# OsJ_23484 (S1 motif domain-containing protein) in Oryza sativa

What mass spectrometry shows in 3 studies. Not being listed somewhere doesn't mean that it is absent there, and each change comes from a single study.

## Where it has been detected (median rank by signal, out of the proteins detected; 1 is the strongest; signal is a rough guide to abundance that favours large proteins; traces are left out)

* cultured cells  no. 93 of 1900 (1 study)
* leaf  no. 4400 of 7700 (2 studies, 4100 to 4800)
* seed  no. 4000 of 6000 (1 study)